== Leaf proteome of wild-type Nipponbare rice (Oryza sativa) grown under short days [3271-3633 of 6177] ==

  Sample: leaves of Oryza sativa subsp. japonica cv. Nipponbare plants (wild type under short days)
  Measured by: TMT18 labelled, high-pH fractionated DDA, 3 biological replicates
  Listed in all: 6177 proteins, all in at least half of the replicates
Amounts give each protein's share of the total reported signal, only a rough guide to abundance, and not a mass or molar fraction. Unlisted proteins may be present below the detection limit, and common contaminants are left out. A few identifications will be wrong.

Os09g0386400 protein (Os09g0386400) [Q6H592]: 29 ppm; Os03g0246800 protein (Os03g0246800) [A0A0N7KGX7]: 29 ppm; Chaperone protein dnaJ A6 (DJA6) [Q0JB88]: 29 ppm; Os12g0163800 protein (LOC_Os12g06670) [Q2QXA8]: 29 ppm; Cyclin-dependent kinase D-1 (CDKD-1) [P29620]: 29 ppm; Os08g0432500 protein (Os08g0432500) [Q6ZAA3]: 29 ppm; Expressed protein (LOC_Os03g02270) [Q10SR2]: 29 ppm; Chitinase 11 (Cht11) [Q10S66]: 29 ppm.
Os08g0198400 protein (Os08g0198400) [A0A0P0XDB5]: 29 ppm; Putative L-cysteine desulfhydrase 1 (Os01g0290100) [Q9LGZ2]: 29 ppm; Translation initiation factor IF-1, chloroplastic (infA) [P0C380]: 29 ppm; mannosyl-glycoprotein endo-beta-N-acetylglucosaminidase (Os05g0346500) [A0A0P0WKZ6]: 29 ppm; Thioredoxin X, chloroplastic (TRX-X) [Q7XKD0]: 29 ppm; Zinc finger CCCH domain-containing protein 12 (Os01g0917400) [Q5JLB5]: 29 ppm; Os09g0386500 protein (Os09g0386500) [Q6H591]: 29 ppm; Os01g0901900 protein (Os01g0901900) [Q5N6Y3]: 29 ppm.
3-methyl-2-oxobutanoate hydroxymethyltransferase 1, mitochondrial (KPHMT1) [Q9AWZ8]: 29 ppm; Os03g0174100 protein (LOC_Os03g07800) [Q10R21]: 29 ppm; FACT complex subunit SSRP1-A (SSRP1-A) [Q9LGR0]: 29 ppm; Os07g0164100 protein (Os07g0164100) [Q0D8F2]: 29 ppm; Nuclear pore complex protein Nup85 (Os01g0746200) [Q0JJD6]: 29 ppm; Os12g0605400 protein (LOC_Os12g41220) [Q2QMG7]: 29 ppm; Os03g0804200 protein (LOC_Os03g58940) [Q75HK2]: 29 ppm; Os03g0129200 protein (Os03g0129200) [A0A0N7KGI5]: 29 ppm.
GUN4-like family protein, expressed (LOC_Os11g16550) [Q53M04]: 29 ppm; Os02g0107600 protein (Os02g0107600) [Q6ETT9]: 29 ppm; Probable ATP-dependent DNA helicase CHR719 (CHR719) [Q60EX7]: 29 ppm; Os02g0208900 protein (Os02g0208900) [Q6H8D8]: 29 ppm; Os04g0527400 protein (Os04g0527400) [Q7XKI9]: 29 ppm; Os02g0678400 protein (Os02g0678400) [Q6EPQ1]: 29 ppm; Germin-like protein 5-1 (Os05g0277500) [Q6I544]: 29 ppm; Hydrolase, alpha/beta fold family protein, putative, expressed (LOC_Os10g04620) [Q33B71]: 29 ppm.
Os04g0376300 protein (Os04g0376300) [Q0JDU3]: 29 ppm; Os04g0613200 protein (Os04g0613200) [Q0JA71]: 29 ppm; Os08g0177800 protein (Os08g0177800) [Q6ZBS0]: 29 ppm; Os07g0685800 protein (Os07g0685800) [Q7XIR1]: 29 ppm; Os01g0856800 protein (Os01g0856800) [Q94DF0]: 29 ppm; Os08g0504600 protein (Os08g0504600) [Q6ZK85]: 29 ppm; DEAD-box ATP-dependent RNA helicase 9 (Os12g0611200) [Q0ILZ4]: 28 ppm; Os01g0762400 protein (Os01g0762400) [A0A0P0V8I5]: 28 ppm.
(Rice Genome Annotation Project) RNA recognition motif family protein (Os08g0492100) [B7EPZ7]: 28 ppm; Os05g0402800 protein (Os05g0402800) [A0A0P0WM50]: 28 ppm; Os02g0234800 protein (Os02g0234800) [Q6EUK2]: 28 ppm; Os04g0685300 protein (Os04g0685300) [Q7XPU1]: 28 ppm; Os10g0101200 protein (LOC_Os10g01134) [Q10A76]: 28 ppm; Os08g0152400 protein (Os08g0152400) [A0A0P0XBR4]: 28 ppm; Signal recognition particle receptor subunit beta (Os08g0524000) [Q6ZK21]: 28 ppm; Os09g0544700 protein (Os09g0544700) [Q7XXM9]: 28 ppm.
Os09g0544900 protein (Os09g0544900) [Q0IZW8]: 28 ppm; Os07g0483500 protein (Os07g0483500) [Q8H2Q5]: 28 ppm; Expressed protein (LOC_Os03g17450) [Q8H8U7]: 28 ppm; Os02g0511500 protein (Os02g0511500) [A0A0P0VJK6]: 28 ppm; Glycine cleavage system H protein, mitochondrial (GDCSH) [A3C6G9]: 28 ppm; Os08g0513300 protein (Os08g0513300) [Q6Z8N1]: 28 ppm; Os05g0420200 protein (Os05g0420200) [Q0DI33]: 28 ppm; Os04g0382300 protein (Os04g0382300) [Q7XVC0]: 28 ppm.
Os05g0186000 protein (Os05g0186000) [B7E324]: 28 ppm; Glycoside hydrolase family 28 protein, putative, expressed (LOC_Os03g61800) [Q75LI0]: 28 ppm; Os01g0132000 protein (Os01g0132000) [Q9LGB2]: 28 ppm; Probable histone acetyltransferase HAC-like 1 (Os02g0137500) [Q6YXY2]: 28 ppm; Os12g0507300 protein (Os12g0507300) [B9GDC1]: 28 ppm; Os02g0800000 protein (Os02g0800000) [Q69IK7]: 28 ppm; Chloroplast chaperonin 10, putative, expressed (LOC_Os10g41710) [Q7XC09]: 28 ppm; V-type proton ATPase subunit F (Os02g0824700) [Q6KAA4]: 28 ppm.
Small nuclear ribonucleoprotein Sm D1 (Os02g0586500) [A0A0P0VL01]: 28 ppm; Os01g0571166 protein (Os01g0571166) [A0A0P0V4A6]: 28 ppm; Os01g0891300 protein (Os01g0891300) [Q8S0M7]: 28 ppm; Large ribosomal subunit protein P3 (Os06g0701400) [P56724]: 28 ppm; Os06g0584200 protein (Os06g0584200) [Q5VP89]: 28 ppm; Os07g0540100 protein (Os07g0540100) [Q7XHL0]: 28 ppm; eIF-2B GDP-GTP exchange factor subunit epsilon (Os02g0812400) [Q6K3F7]: 28 ppm; hydroxyisourate hydrolase (LOC_Os03g27320) [Q7XXQ9]: 28 ppm.
BZIP transcriptional activator RSG, putative, expressed (LOC_Os12g06520) [Q2QXC3]: 28 ppm; Probable protein phosphatase 2C 6 (PP2C06) [Q0JLP9]: 28 ppm; Flavanone 3-dioxygenase 2 (F3H-2) [Q8W2X5]: 28 ppm; Stearoyl-[acyl-carrier-protein] 9-desaturase 5, chloroplastic (Os04g0379900) [Q40731]: 28 ppm; NADH dehydrogenase [ubiquinone] 1 alpha subcomplex subunit 12 (Os09g0500200) [A0A0P0XQ33]: 28 ppm; Ent-isokaur-15-ene synthase (KSL6) [A4KAG8]: 28 ppm; Zinc-finger homeodomain protein 6 (ZHD6) [Q688U3]: 28 ppm; Trafficking protein particle complex subunit (Os01g0513700) [Q5QNC8]: 28 ppm.
Os05g0566900 protein (Os05g0566900) [Q688W7]: 28 ppm; Os02g0655300 protein (Os02g0655300) [Q6H6I1]: 28 ppm; Os02g0827300 protein (Os02g0827300) [Q6K7Q7]: 28 ppm; Expressed protein (LOC_Os03g61640) [Q851A3]: 28 ppm; DEAD-box ATP-dependent RNA helicase 8 (Os02g0641800) [Q6H7S2]: 28 ppm; Os01g0673800 protein (Os01g0673800) [Q5QMQ3]: 28 ppm; LIM-domain protein (LOC_Os03g15940) [Q84Q79]: 28 ppm; Os07g0508300 protein (Os07g0508300) [Q8LIJ9]: 28 ppm.
4-coumarate--CoA ligase 4 (4CL4) [Q67W82]: 28 ppm; Os01g0867800 protein (Os01g0867800) [Q0JHE8]: 28 ppm; Glycosyltransferase (Os04g0324100) [Q0JE53]: 28 ppm; Os09g0248100 protein (Os09g0248100) [Q6K489]: 27 ppm; Os02g0749800 protein (Os02g0749800) [A0A0P0VPN1]: 27 ppm; Probable mitochondrial import receptor subunit TOM20 (TOM20) [Q5JJI4]: 27 ppm; Os07g0469100 protein (Os07g0469100) [Q6ZL81]: 27 ppm; Translation machinery-associated protein 22 (Os01g0195500) [Q5SMX7]: 27 ppm.
Os04g0555600 protein (Os04g0555600) [A0A0N7KJH4]: 27 ppm; H1flk, putative, expressed (LOC_Os03g43010) [Q10GG7]: 27 ppm; Os05g0389500 protein (Os05g0389500) [Q6I5Y3]: 27 ppm; 3-hydroxyisobutyrate dehydrogenase (Os06g0677400) [Q653U8]: 27 ppm; Os12g0283900 protein (Os12g0283900) [Q0INW5]: 27 ppm; L-gulonolactone oxidase (Os01g0687800) [Q8S9W7]: 27 ppm; glycerophosphodiester phosphodiesterase (Os04g0472300) [Q7XR26]: 27 ppm; Exocyst subunit Exo70 family protein (Os04g0382200) [Q7XVB9]: 27 ppm.
Chorismate mutase (Os01g0764400) [Q5JN19]: 27 ppm; BTB/POZ domain containing protein, expressed (LOC_Os03g57854) [Q10C73]: 27 ppm; Os01g0228400 protein (Os01g0228400) [Q8W0A6]: 27 ppm; Os09g0397700 protein (Os09g0397700) [Q6ERD5]: 27 ppm; Glycosyltransferase (Os02g0188000) [Q6ZHS1]: 27 ppm; Mitochondrial import inner membrane translocase subunit Tim9 (TIM9) [Q9XGX7]: 27 ppm; Os09g0538800 protein (Os09g0538800) [Q69JE2]: 27 ppm; UMP-CMP kinase 3 (URA6) [Q7XI40]: 27 ppm.
GTP-binding protein (GBP) [Q9SDK4]: 27 ppm; Os01g0772700 protein (Os01g0772700) [A0A0P0V8Q5]: 27 ppm; Os04g0516600 protein (Os04g0516600) [Q7X634]: 27 ppm; Os03g0795500 protein (LOC_Os03g58130) [Q6F385]: 27 ppm; Os06g0676600 protein (Os06g0676600) [Q653V5]: 27 ppm; Os07g0438500 protein (Os07g0438500) [Q0D6U7]: 27 ppm; ADP/ATP translocase (LOC_Os11g43960) [Q2R030]: 27 ppm; Os04g0679400 protein (Os04g0679400) [A3AYP1]: 27 ppm.
Expressed protein (LOC_Os12g09620) [Q2QWE5]: 27 ppm; Expressed protein (LOC_Os03g21780) [Q10LT2]: 27 ppm; Os08g0470200 protein (Os08g0470200) [A0A0P0XH69]: 27 ppm; Os06g0622300 protein (Os06g0622300) [Q69XV5]: 27 ppm; Os09g0297100 protein (Os09g0297100) [Q69TB0]: 27 ppm; Os01g0889800 protein (Os01g0889800) [Q0JH17]: 27 ppm; Vacuolar protein sorting-associated protein 11 homolog (Os04g0382700) [Q7XVC4]: 27 ppm; Alkaline/neutral invertase (Os04g0409900) [Q4JF04]: 27 ppm.
Receptor-like serine/threonine-protein kinase (Os07g0553633) [Q6ZF83]: 27 ppm; Os01g0159400 protein (Os01g0159400) [Q5ZEL4]: 27 ppm; Os01g0695800 protein (Os01g0695800) [Q0JK51]: 27 ppm; Os06g0641200 protein (Os06g0641200) [Q0DAP2]: 27 ppm; Os05g0432400 protein (Os05g0432400) [Q6I5U8]: 27 ppm; Nuclear protein-like (Os01g0101600) [Q655M5]: 27 ppm; Os03g0306900 protein (LOC_Os03g19390) [Q10MJ3]: 27 ppm; Os01g0926800 protein (P0482D04.19) [Q8S1X5]: 27 ppm.
IAA-amino acid hydrolase ILR1-like 9 (ILL9) [Q8H3C7]: 27 ppm; Transcription factor TGA2.3 (TGA2.3) [Q0JNL3]: 27 ppm; Expressed protein (LOC_Os10g37430) [Q7XCR5]: 27 ppm; Expressed protein (LOC_Os12g07500) [Q2QX16]: 27 ppm; Os02g0521300 protein (Os02g0521300) [Q6H563]: 27 ppm; histidinol-phosphatase (Os07g0191000) [Q6Z4I1]: 27 ppm; Os07g0618600 protein (Os07g0618600) [A0A0P0X8Q9]: 26 ppm; Os01g0748600 protein (P0481E12.28-1) [Q5JNI5]: 26 ppm.
Os06g0646000 protein (Os06g0646000) [Q67W64]: 26 ppm; Os04g0378200 protein (Os04g0378200) [Q0JDT6]: 26 ppm; Zinc finger CCCH domain-containing protein 45 (Os06g0677700) [Q0DA50]: 26 ppm; Os05g0447000 protein (Os05g0447000) [Q688J3]: 26 ppm; Os09g0514400 protein (Os09g0514400) [Q69IM7]: 26 ppm; Caffeoyl-CoA O-methyltransferase (COA1) [Q9XJ19]: 26 ppm; Os09g0441400 protein (Os09g0441400) [Q69P73]: 26 ppm; Os07g0663600 protein (Os07g0663600) [Q0D3V8]: 26 ppm.
Os07g0585000 protein (Os07g0585000) [Q8H5M0]: 26 ppm; Serine/threonine-protein phosphatase (Os02g0820000) [Q6K9Q5]: 26 ppm; Superoxide dismutase [Cu-Zn] 1 (SODCC1) [Q0DRV6]: 26 ppm; Os03g0593200 protein (Os03g0593200) [A0A0P0W0P4]: 26 ppm; NADPH:adrenodoxin oxidoreductase, mitochondrial (Os02g0277600) [Q6ERP0]: 26 ppm; Splicing factor U2af large subunit B (U2AF65B) [Q2QZL4]: 26 ppm; Os09g0392100 protein (Os09g0392100) [Q6H415]: 26 ppm; Os04g0311400 protein (Os04g0311400) [Q0JE83]: 26 ppm.
4a-hydroxytetrahydrobiopterin dehydratase (LOC_Os03g01030) [Q10T66]: 26 ppm; UBX domain-containing protein (Os04g0670800) [Q7XR49]: 26 ppm; Expressed protein (LOC_Os03g63380) [Q851Z1]: 26 ppm; Os02g0187500 protein (Os02g0187500) [Q6ZHS7]: 26 ppm; Serine carboxypeptidase 1 (CBP1) [P37890]: 26 ppm; Ankyrin repeat domain protein 2, putative, expressed (LOC_Os03g63480) [Q851Y1]: 26 ppm; Os03g0355200 protein (LOC_Os03g23909) [Q10LA2]: 26 ppm; 1-deoxy-D-xylulose-5-phosphate synthase 1, chloroplastic (CLA1) [O22567]: 26 ppm.
Protein WHAT'S THIS FACTOR 1 homolog, chloroplastic (Os05g0571100) [Q65XL5]: 26 ppm; Oryzain gamma chain (Os09g0442300) [P25778]: 26 ppm; Os04g0531700 protein (Os04g0531700) [Q0JBH4]: 26 ppm; Os02g0502500 protein (Os02g0502500) [Q6K6D3]: 26 ppm; Os12g0165900 protein (Os12g0165900) [B9GC17]: 26 ppm; Associated with HOX family protein, expressed (LOC_Os10g39030) [Q8LN25]: 26 ppm; Peroxidase (Os01g0543100) [Q0JM38]: 26 ppm; Guanine deaminase, putative, expressed (LOC_Os03g61810) [Q75LI1]: 26 ppm.
Pyrroline-5-carboxylate reductase (Os01g0948400) [Q0JG21]: 26 ppm; Os08g0506700 protein (Os08g0506700) [Q6Z3R6]: 26 ppm; Os01g0796400 protein (P0699H05.27-1) [Q8S1G9]: 26 ppm; Expressed protein (LOC_Os11g34190) [Q2R2Z3]: 26 ppm; Cyclin-dependent kinase A-2 (CDKA-2) [P29619]: 26 ppm; Os06g0472200 protein (Os06g0472200) [A0A0P0WX00]: 26 ppm; DNA-directed RNA polymerase subunit (Os04g0492300) [Q7X881]: 26 ppm; Os04g0668800 protein (Os04g0668800) [Q84P94]: 26 ppm.
Growth-regulating factor 11 (GRF11) [Q6AWX8]: 26 ppm; Calmodulin-binding transcription activator CBT (CBT) [Q7XHR2]: 26 ppm; Os01g0642200 protein (Os01g0642200) [Q5VNW4]: 26 ppm; Probable mannose-1-phosphate guanylyltransferase 2 (Os01g0847200) [Q941T9]: 26 ppm; Os05g0316200 protein (Os05g0316200) [Q5W6X4]: 26 ppm; H(+)-exporting diphosphatase (Os02g0537900) [Q0E0M3]: 26 ppm; Ribulose-phosphate 3-epimerase, cytoplasmic isoform (Os09g0505700) [Q9SE42]: 26 ppm; Os03g0364400 protein (LOC_Os03g24930) [Q10KZ7]: 26 ppm.
Os04g0447700 protein (Os04g0447700) [Q0JCV5]: 25 ppm; Os08g0440500 protein (Os08g0440500) [Q6Z9G2]: 25 ppm; Os11g0644600 protein (LOC_Os11g42490) [Q2R0I2]: 25 ppm; Eukaryotic translation initiation factor isoform 4E-2 (Os10g0467600) [P48600]: 25 ppm; Cytochrome c oxidase subunit 6b (COX6b-1) [Q9SXV0]: 25 ppm; Dehydrin family protein, expressed (LOC_Os03g45280) [Q40711]: 25 ppm; Os07g0546100 protein (Os07g0546100) [Q7XIJ5]: 25 ppm; Nucleolar protein NOP5, putative, expressed (LOC_Os03g22740) [Q10LH4]: 25 ppm.
non-reducing end alpha-L-arabinofuranosidase (LOC_Os11g03780) [Q2RAZ2]: 25 ppm; Probable histone-arginine methyltransferase CARM1 (CARM1) [Q7XI75]: 25 ppm; Os02g0790500 protein (Os02g0790500) [A0A0P0VQK2]: 25 ppm; Fiber protein Fb19, putative, expressed (LOC_Os12g36640) [Q2QNV2]: 25 ppm; Methionine aminopeptidase (Os07g0510100) [Q6Z4B5]: 25 ppm; Os01g0727800 protein (Os01g0727800) [Q0JJP0]: 25 ppm; Os06g0608500 protein (Os06g0608500) [Q69V59]: 25 ppm; Os07g0455100 protein (Os07g0455100) [A0A0P0X610]: 25 ppm.
Os02g0175600 protein (Os02g0175600) [Q6EUQ7]: 25 ppm; DEAD-box ATP-dependent RNA helicase 6 (Os04g0533000) [Q7XMK8]: 25 ppm; Os07g0645100 protein (Os07g0645100) [Q0D457]: 25 ppm; Isoamylase 1, chloroplastic (ISA1) [D0TZF0]: 25 ppm; Protein disulfide isomerase-like 1-4 (PDIL1-4) [Q67IX6]: 25 ppm; Os08g0440100 protein (Os08g0440100) [Q6Z9F9]: 25 ppm; Os07g0650600 protein (Os07g0650600) [Q8H493]: 25 ppm; Probable zinc metalloprotease EGY2, chloroplastic (EGY2) [Q0JQS5]: 25 ppm.
Os03g0687000 protein (LOC_Os03g48180) [Q6AVV6]: 25 ppm; Os10g0410700 protein (LOC_Os10g27060) [Q338E2]: 25 ppm; Replication factor C subunit 4 (RFC4) [Q7XRX1]: 25 ppm; Os06g0727400 protein (Os06g0727400) [Q5Z7P1]: 25 ppm; Expressed protein (LOC_Os03g64140) [Q84M78]: 25 ppm; Os03g0264700 protein (LOC_Os03g15800) [Q84QB5]: 25 ppm; Os07g0163000 protein (Os07g0163000) [B7EDV2]: 25 ppm; Os09g0267600 protein (Os09g0267600) [A0A0N7KQG4]: 25 ppm.
galactinol--sucrose galactosyltransferase (Os08g0495800) [Q8W2G5]: 25 ppm; ERAD-associated E3 ubiquitin-protein ligase HRD1 (HRD1) [Q5Z880]: 25 ppm; Anthranilate synthase alpha subunit 1, chloroplastic (ASA1) [Q94GF1]: 25 ppm; Probable protein phosphatase 2C 58 (Os06g0651600) [Q67UP9]: 25 ppm; GrpE protein homolog (Os08g0338700) [Q6Z0G0]: 25 ppm; DEAD-box ATP-dependent RNA helicase 53 (Os07g0143700) [Q0D8N0]: 25 ppm; Os03g0633900 protein (LOC_Os03g43420) [Q75GK2]: 25 ppm; Transcription factor MYC2 (MYC2) [Q336P5]: 25 ppm.
Nicotinate N-methyltransferase 1 (NANMT1) [Q6K9X3]: 25 ppm; Os12g0514000 protein (LOC_Os12g32940) [Q2QPX7]: 25 ppm; Zinc-finger homeodomain protein 9 (ZHD9) [Q6ER21]: 25 ppm; Expressed protein (LOC_Os03g63360) [Q851Z3]: 25 ppm; Os02g0824500 protein (Os02g0824500) [Q6KAA6]: 25 ppm; Os04g0423400 protein (Os04g0423400) [Q7XJY1]: 25 ppm; Beta-glucosidase 28 (BGLU28) [Q7EXZ4]: 25 ppm; 3'(2'),5'-bisphosphate nucleotidase (Os02g0805500) [Q0DWN3]: 25 ppm.
Serotonin N-acetyltransferase 2, chloroplastic (SNAT2) [Q6Z1Y6]: 25 ppm; aspartate--tRNA ligase (Os02g0139600) [A0A0P0VEM7]: 25 ppm; Serine carboxypeptidase-like 26 (SCP26) [Q5W727]: 25 ppm; Os03g0791800 protein (OsRad6) [Q8SBC1]: 25 ppm; Os07g0169600 protein (Os07g0169600) [Q69LD9]: 25 ppm; Os07g0264800 protein (Os07g0264800) [Q0D7C8]: 25 ppm; Quinolinate synthase, chloroplastic (QS) [Q2QTL0]: 24 ppm; Os07g0668200 protein (Os07g0668200) [A0A0N7KP11]: 24 ppm.
Nodulin family protein, putative, expressed (LOC_Os03g58580) [Q851R0]: 24 ppm; Magnesium-dependent phosphatase-1 family protein, expressed (LOC_Os03g52730) [Q84R45]: 24 ppm; Os03g0760600 protein (LOC_Os03g55270) [Q94HA2]: 24 ppm; Amine oxidase, putative, expressed (LOC_Os12g43590) [Q2QLR3]: 24 ppm; HVA22-like protein (LOC_Os11g30500) [Q2R3W9]: 24 ppm; Thioredoxin H4-2 (Os05g0169000) [Q0DKF1]: 24 ppm; Os01g0667200 protein (Os01g0667200) [Q5QLQ5]: 24 ppm; Vacuolar protein sorting-associated protein 41 homolog (Os04g0195000) [Q7XX94]: 24 ppm.
Os02g0135600 protein (Os02g0135600) [Q6Z0Z1]: 24 ppm; Histone deacetylase 1 (HDAC1) [Q7Y0Y8]: 24 ppm; Os07g0582400 protein (Os07g0582400) [Q6ZFM7]: 24 ppm; Os08g0433300 protein (Os08g0433300) [Q6ZA95]: 24 ppm; Os08g0152300 protein (Os08g0152300) [Q84S05]: 24 ppm; 5-formyltetrahydrofolate cyclo-ligase (Os07g0578600) [Q0D564]: 24 ppm; DEAD-box ATP-dependent RNA helicase 14 (Os01g0172200) [Q5VQL1]: 24 ppm; Os12g0225200 protein (Os12g0225200) [A0A0P0Y8A9]: 24 ppm.
Os02g0230100 protein (Os02g0230100) [Q6H527]: 24 ppm; Os05g0406100 protein (Os05g0406100) [Q0DI97]: 24 ppm; DnaJ protein ERDJ2 (ERDJ2) [Q7XVN7]: 24 ppm; Protein transport protein SEC23 (P0426D06.22-1) [Q657N5]: 24 ppm; Pectinesterase (Os01g0880300) [Q0JH72]: 24 ppm; Os11g0433600 protein (Os11g0433600) [Q0IT03]: 24 ppm; DNA helicase family protein, expressed (LOC_Os03g38990) [Q6F2U8]: 24 ppm; Photosystem I assembly protein Ycf3 (ycf3) [P12203]: 24 ppm.
Os01g0673600 protein (Os01g0673600) [Q8W0I1]: 24 ppm; Os06g0582600 protein (Os06g0582600) [Q5VP99]: 24 ppm; Os06g0183800 protein (Os06g0183800) [A0A0N7KLN2]: 24 ppm; Chlorophyll synthase, chloroplastic (CHLG) [Q5W6H5]: 24 ppm; Os09g0471900 protein (Os09g0471900) [Q0J106]: 24 ppm; Probable NADPH:quinone oxidoreductase 2 (Os01g0954000) [Q941Y8]: 24 ppm; Os04g0507100 protein (Os04g0507100) [Q7X6M7]: 24 ppm; Acidic leucine-rich nuclear phosphoprotein 32-related protein 1 (Os07g0607800) [Q6YSF3]: 24 ppm.
Cytochrome P450 family protein, expressed (LOC_Os10g38110) [Q8S7S6]: 24 ppm; Monothiol glutaredoxin-S4, mitochondrial (GRXS4) [Q0JM76]: 24 ppm; Os09g0424600 protein (Os09g0424600) [Q69QI6]: 24 ppm; Os01g0748900 protein (Os01g0748900) [Q94J22]: 24 ppm; Protein CHLOROPLAST ENHANCING STRESS TOLERANCE, chloroplastic (CEST) [Q5VQK9]: 24 ppm; Ent-sandaracopimaradiene 3-hydroxylase (CYP701A8) [Q0DBF4]: 24 ppm; Os01g0928100 protein (Os01g0928100) [Q5JK43]: 24 ppm; Probable (S)-ureidoglycine aminohydrolase (UGLYAH) [Q7F1K9]: 24 ppm.
Os02g0767700 protein (Os02g0767700) [Q6Z302]: 24 ppm; Cytochrome b-c1 complex subunit Rieske, mitochondrial (Os04g0398500) [Q7XLG4]: 24 ppm; DnaJ protein family-like (OJ1081_B12.119) [Q7F1J8]: 24 ppm; Os02g0771200 protein (Os02g0771200) [Q6ZHH2]: 24 ppm; Os08g0276200 protein (Os08g0276200) [Q0J6R8]: 24 ppm; Os01g0559000 protein (B1144D11.37-1) [Q5JKQ4]: 24 ppm; Chemocyanin, putative, expressed (LOC_Os03g50160) [Q53RK6]: 24 ppm; Os05g0474600 protein (Os05g0474600) [A0A0P0WNP3]: 24 ppm.
Os01g0934400 protein (Os01g0934400) [Q0JGA3]: 24 ppm; Os02g0141300 protein (Os02g0141300) [Q6YX79]: 24 ppm; Os02g0181800 protein (Os02g0181800) [A0A0P0VFH4]: 24 ppm; Threonine dehydratase (Os03g0713000) [Q8W314]: 24 ppm; Endonuclease/Exonuclease/phosphatase family protein, expressed (LOC_Os03g07080) [Q10R99]: 24 ppm; Peptide deformylase 1B, chloroplastic (PDF1B) [Q5VNN5]: 23 ppm; Organelle RRM domain-containing protein 1, chloroplastic (ORRM1) [Q6YWP9]: 23 ppm; Thioredoxin H1 (TRXH) [Q0D840]: 23 ppm.
Os09g0461900 protein (Os09g0461900) [Q67IZ7]: 23 ppm; Os01g0265200 protein (Os01g0265200) [Q9LD54]: 23 ppm; Os02g0139300 protein (Os02g0139300) [Q6YXZ6]: 23 ppm; Betaine aldehyde dehydrogenase 1 (BADH1) [O24174]: 23 ppm; Os04g0434900 protein (Os04g0434900) [A0A0P0WAQ1]: 23 ppm; Cytochrome P450 monooxygenase (CYP72A32) [Q8S1C7]: 23 ppm; Expressed protein (LOC_Os11g46000) [Q2QZH2]: 23 ppm; Thioredoxin-like protein CXXS1 (Os04g0629500) [Q0J9V5]: 23 ppm.
KH domain containing protein, expressed (LOC_Os10g35220) [Q8LNT9]: 23 ppm; Os06g0237502 protein (Os06g0237502) [A0A0P0WV17]: 23 ppm; Serine carboxypeptidase 3 (CBP3) [P37891]: 23 ppm; Os07g0637400 protein (Os07g0637400) [Q8H5R6]: 23 ppm; Clp amino terminal domain containing protein, expressed (LOC_Os03g14280) [Q10P51]: 23 ppm; Prolyl endopeptidase (Os01g0108200) [Q658B2]: 23 ppm; Mitochondrial import inner membrane translocase subunit Tim21 (LOC_Os03g14890) [Q10NZ2]: 23 ppm; Os04g0385700 protein (Os04g0385700) [A0A0P0W9E9]: 23 ppm.
Os06g0597600 protein (Os06g0597600) [Q0DB69]: 23 ppm; Os01g0603000 protein (Os01g0603000) [Q0JLG2]: 23 ppm; Os10g0545300 protein (LOC_Os10g39820) [Q9AV38]: 23 ppm; Os03g0725100 protein (Os03g0725100) [Q0DNZ7]: 23 ppm; Os06g0638200 protein (Os06g0638200) [Q0DAQ8]: 23 ppm; Mevalonate kinase (LOC_Os10g18220) [Q339V1]: 23 ppm; Os11g0249900 protein (Os11g0249900) [Q0ITI9]: 23 ppm; Colon cancer-associated protein Mic1-like containing protein, expressed (LOC_Os10g26140) [Q338I5]: 23 ppm.
Os07g0586100 protein (Os07g0586100) [Q7XHN5]: 23 ppm; Soluble starch synthase 2-1, chloroplastic/amyloplastic (SSII-1) [Q7XE48]: 23 ppm; Os05g0563100 protein (Os05g0563100) [A0A0P0WQZ8]: 23 ppm; Os07g0642200 protein (Os07g0642200) [Q8GS76]: 23 ppm; Cyclin-P1-1 (CYCP1-1) [Q0J9W0]: 23 ppm; Probable GTP-binding protein OBGC1, chloroplastic (OBGC1) [Q0D3S3]: 23 ppm; Os11g0145400 protein (Os11g0145400) [A0A0P0XYN0]: 23 ppm; Os01g0585300 protein (Os01g0585300) [Q0JLN9]: 23 ppm.
Diphthine--ammonia ligase (Os02g0810450) [B9F460]: 23 ppm; Os06g0693500 protein (Os06g0693500) [Q5Z8K9]: 23 ppm; Os03g0439500 protein (Os03g0439500) [B7EDK8]: 23 ppm; Os10g0441800 protein (LOC_Os10g30520) [Q337T4]: 23 ppm; Os03g0269000 protein (LOC_Os03g16220) [Q10NH4]: 23 ppm; Os08g0511900 protein (Os08g0511900) [A0A0P0XI05]: 23 ppm; Os02g0553600 protein (Os02g0553600) [Q69SU7]: 23 ppm; Os12g0117800 protein (Os12g0117800) [A0A0N7KTH4]: 23 ppm.
Cytochrome c oxidase subunit 5C (COX5C) [Q9SXX7]: 23 ppm; Bifunctional dihydrofolate reductase-thymidylate synthase (LOC_Os11g29390) [Q2R481]: 23 ppm; Adenylyl-sulfate kinase (Os07g0573100) [Q0D595]: 23 ppm; Cytochrome b (MT-CYB) [P0C524]: 23 ppm; Immature colon carcinoma transcript 1 protein, putative, expressed (LOC_Os03g14510) [Q10P29]: 23 ppm; Aldose 1-epimerase (LOC_Os10g06720) [Q33AZ5]: 23 ppm; Histone deacetylase 10, chloroplastic (HDAC10) [Q2QWU2]: 23 ppm; 26S proteasome regulatory particle non-ATPase subunit11 (OsRPN11) [Q9SDD1]: 23 ppm.
Expressed protein (LOC_Os03g19400) [Q10MJ2]: 23 ppm; Os04g0502800 protein (Os04g0502800) [Q0JBY7]: 23 ppm; Ubiquitin carboxyl-terminal hydrolase (Os02g0654500) [Q6H7H9]: 23 ppm; L-ascorbate peroxidase (Os08g0522400) [A0A0P0XHX9]: 23 ppm; Os05g0594500 protein (Os05g0594500) [Q5TKG2]: 22 ppm; 3,4-dihydroxy-2-butanone kinase, putative, expressed (LOC_Os03g51000) [Q6ASW3]: 22 ppm; Os12g0583500 protein (LOC_Os12g39380) [Q2QN08]: 22 ppm; COP9 signalosome complex subunit 5 (CSN5) [Q8H936]: 22 ppm.
Anthranilate synthase beta subunit 1, chloroplastic (ASB1) [Q7XUS2]: 22 ppm; Os01g0560200 protein (Os01g0560200) [Q8S9S2]: 22 ppm; Glycosyltransferase (Os01g0179600) [B7FAP2]: 22 ppm.